Macaca fascicularis EGM_09772 (peptidylprolyl isomerase)

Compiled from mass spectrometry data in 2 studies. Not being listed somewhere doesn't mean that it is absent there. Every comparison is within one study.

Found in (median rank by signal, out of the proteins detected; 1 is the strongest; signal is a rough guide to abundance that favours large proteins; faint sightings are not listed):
- cerebral cortex — rank 400 of 5300 (1 study)
- spinal cord — rank 700 of 5200 (1 study)
- liver — rank 2900 of 4300 (1 study)